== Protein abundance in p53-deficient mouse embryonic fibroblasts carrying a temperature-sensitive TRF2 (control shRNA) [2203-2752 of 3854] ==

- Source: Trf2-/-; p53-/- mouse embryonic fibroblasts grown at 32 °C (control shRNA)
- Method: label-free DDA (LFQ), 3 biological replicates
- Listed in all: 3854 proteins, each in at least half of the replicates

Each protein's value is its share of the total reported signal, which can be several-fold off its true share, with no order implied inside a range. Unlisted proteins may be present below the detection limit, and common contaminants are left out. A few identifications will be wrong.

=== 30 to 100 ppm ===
- Aak1
- Aatf
- Abcb10
- Abcf3
- Abraxas2
- Abt1
- Acad8
- Acbd3
- Acsl1
- Afdn
- Aga
- Agps
- Ahcyl2
- Akap1
- Akr1b7
- Alad
- Anapc1
- Anapc4
- Ank3
- Ankrd52
- Ap3m1
- Apip
- Appl1
- Aqr
- Araf
- Arfgap3
- Arhgap17
- Arhgap5
- Arhgef1
- Ascc1
- Ascc2
- Asph
- Babam1
- Baiap2
- Bcap29
- Birc6
- Bltp3b
- Camk1d
- Camsap2
- Capn6
- Cc2d1a
- Ccdc22
- Ccdc25
- Ccdc43
- Ccna2
- Ccndbp1
- Cdc40
- Cdc73
- Cdh2
- Cdk11b
- Cdk5rap3
- Cdk9
- Cenpe
- Cetn2
- Chaf1a
- Chaf1b
- Cherp
- Cip2a
- Clasp1
- Clip2
- Cmss1
- Cnot2
- Cnpy3
- Col5a1
- Col6a1
- Comt
- Copg2
- Copz2
- Cox6a1
- Cox7c
- Cpe
- Cpt1a
- Cpt2
- Crot
- Csnk1a1
- Csnk1d
- Cul7
- Cyld
- Dcaf8
- Dctn6
- Ddx24
- Degs1
- Dennd4c
- Dhodh
- Dhx29
- Dimt1
- Dnajb4
- Dnajc11
- Dnph1
- Dock11
- Dohh
- Dpf2
- Dpy19l1
- Dus3l
- Ecd
- Eefsec
- Elmo2
- Elp2
- Elp3
- Emc1
- Emc4
- Enah
- Enoph1
- Epb41l1
- Epdr1
- Epha2
- Eri1
- Esf1
- Exosc2
- Fam114a2
- Fam32a
- Fcsk
- Fdx1
- Flot1
- Flot2
- Fosl2
- Frg1
- Gabpa
- Gadd45gip1
- Gak
- Galnt2
- Gamt
- Gatad2b
- Gdpd1
- Gja1
- Gla
- Glyr1
- Gmds
- Gpatch8
- Gpx4
- Gyg1
- Hagh
- Hbs1l
- Hdgfl3
- Hexb
- Hgsnat
- Hibch
- Hip1
- Hpf1
- Hsd17b7
- Htatsf1
- Htra2
- Ifit3
- Imp4
- Impdh1
- Ints14
- Iws1
- Kat7
- Kdm1a
- Kdm5c
- Kif11
- Kif1b
- Kif20a
- Kif23
- Kif4
- Kin
- Klc2
- Kras
- Kti12
- Lemd3
- Lpcat2
- Lpcat3
- Lsg1
- Luc7l
- Lyrm4
- Lzic
- Maged1
- Map1b
- Map7d1
- Marchf5
- Mark2
- Mavs
- Mboat7
- Mccc1
- Mkln1
- Mmgt1
- Morf4l2
- Mpi
- Mrpl11
- Mrpl15
- Mrpl19
- Mrps16
- Mrps31
- Mrps7
- Msmo1
- Mtx1
- Myo9b
- Nadk2
- Naga
- Nampt
- Ncdn
- Nceh1
- Ncs1
- Ndc1
- Ndufaf1
- Ndufaf7
- Ndufs7
- Nemf
- Nenf
- Nfkb2
- Nif3l1
- Nipsnap2
- Nkrf
- Nop9
- Nosip
- Npepl1
- Nt5c3a
- Nub1
- Nucb2
- Nudt5
- Nudt9
- Nup160
- Nup188
- Nup43
- Osbpl3
- Osbpl9
- P3h2
- P3h4
- Pacsin3
- Paf1
- Paip1
- Pak1
- Pak3
- Palm
- Pals2
- Parn
- Pbx1
- Pcid2
- Pde12
- Pdlim7
- Pdxk
- Pecr
- Pef1
- Pex5
- Phax
- Phldb1
- Phykpl
- Pih1d1
- Pkn1
- Pla2g15
- Plbd2
- Plekho2
- Pnkp
- Pnpt1
- Polb
- Poldip2
- Ppie
- Ppil3
- Ppm1b
- Ppp2r1b
- Ppp3ca
- Prc1
- Preb
- Prim1
- Prkar2b
- Prkca
- Prpf38a
- Prpsap2
- Prrc1
- Ptcd3
- Pter
- Ptpn9
- Pycr1
- UPF0488 protein C8orf33 homolog (Q3U6N9)
- Qrich1
- Rab12
- Rab24
- Rab8b
- Rabep2
- Rabggta
- Rabggtb
- Rad23a
- Rai14
- Ramac
- Rap2c
- Raver1
- Rbbp5
- Rbbp6
- Rbm10
- Rbm27
- Rbm33
- Rcl1
- Rexo4
- Rfc3
- Rfc5
- Rhog
- Rnf2
- Rnf20
- Rpap1
- Rpp30
- Rprd1b
- Rps6ka4
- Rps6kb1
- Rpusd3
- Rrp15
- Safb2
- Scaf8
- Scarb2
- Sco2
- Sdad1
- Sdcbp
- Seh1l
- Senp3
- Septin10
- Sin3a
- Slc12a4
- Slc25a13
- Slc25a20
- Slc38a4
- Slc7a6os
- Slco2a1
- Slx9
- Smad4
- Smchd1
- Snf8
- Sntb2
- Snx27
- Snx4
- Snx7
- Spats2
- Spg11
- Srfbp1
- Srp9
- Srsf4
- Ssu72
- Stag1
- Strn
- Supt6h
- Sympk
- Tacc3
- Taok1
- Tasor2
- Tbk1
- Tbrg4
- Terf2ip
- Tfip11
- Tjp2
- Tm9sf2
- Tmed4
- Tmem126a
- Tmem165
- Tnfaip8
- Tollip
- Tradd
- Trappc5
- Trim47
- Trip10
- Trip12
- Trip6
- Trir
- Trmt1
- Trmt10c
- Tspan6
- Ube2a
- Ube2c
- Ube2h
- Ube2o
- Ube2r2
- Ube3c
- Ufl1
- Unc45a
- Upf2
- Usp10
- Utp3
- Utp6
- Vps36
- Vps4a
- Vrk2
- Vwa8
- Wac
- Wbp2
- Wdr26
- Wdr33
- Wnk1
- Xrcc5
- Xrn1
- Yif1b
- Zc3h14
- Znf326
- Znf512
- Zng1
- Zpr1

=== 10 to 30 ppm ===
- Abhd14b
- Acox1
- Add3
- Ahsa2
- Amot
- Anapc5
- Arid1a
- Arl2bp
- Arl6ip4
- Asap1
- Atp1b1
- Bacc1
- Bag1
- Bcar1
- Bcat1
- Bicd2
- Bid
- Casc3
- Casp6
- Casp8
- Cbr3
- Ccdc88a
- Ccnt1
- Cd34
- Cdc27
- Cdc42bpb
- Cep290
- Cert1
- Cgnl1
- Champ1
- Clip1
- Cnot10
- Cog1
- Cog3
- Ctdp1
- Ctu2
- Custos
- Cux1
- Cybc1
- Dab2
- Dnaaf5
- Dph6
- Ehd4
- Eif2b4
- Eif4g3
- Elavl2
- Elp4
- Ensa
- Ephx1
- Exoc1
- Exoc4
- Fam76b
- Fhip2a
- Fhod1
- Fndc3b
- Fto
- Gga1
- Gna13
- Gnpda1
- Gtf2e1
- Gys1
- Hgh1
- Hibadh
- Hmces
- Hs2st1
- Ikbkg
- Ilkap
- Ints3
- Isy1
- Ivd
- Jak3
- Kif3a
- Kifbp
- Lancl1
- Lclat1
- Lsm14a
- Ltn1
- Mad1l1
- Man2b2
- Mapk14
- Mbd3
- Med15
- Mepce
- Mex3d
- Mff
- Micu2
- Mix23
- Mmut
- Morf4l1
- Mrpl37
- Mrpl46
- Mrps14
- Mrps15
- Mrps24
- Mrps30
- Msln
- Myo1e
- Myo5a
- Napg
- Ncstn
- Ndufb5
- Nom1
- Oxa1l
- Pacs1
- Pbrm1
- Pc
- Pex16
- Pex3
- Pfkp
- Pi4k2a
- Pinx1
- Pkn2
- Pld3
- Pole3
- Ppp1r9b
- Ppp4r3b
- Prmt7
- Prrx1
- Ptpn1
- Rab23
- Rab34
- Rbm19
- Rbm7
- Rdh11
- Rfc1
- Rfk
- Rock2
- Rprd1a
- S100a16
- Scarf2
- Sec24a
- Setd7
- Slain2
- Smap1
- Smg1
- Spg21
- Sppl2a
- Spryd4
- Srp14
- Stam2
- Stat5b
- Ston1
- Svil
- Tcf25
- Tex10
- Thoc6
- Tjap1
- Toe1
- Triobp
- Tubgcp2
- Txnrd3
- Ubqln4
- Uck1
- Uck2
- Unc119b
- Usp3
- Usp4
- Utp11
- Vps16
- Vps37b
- Vti1b
- Wdr48
- Wdr75
- Wdr77
- Wtap
- Yeats4
- Yes1
- Zc3hc1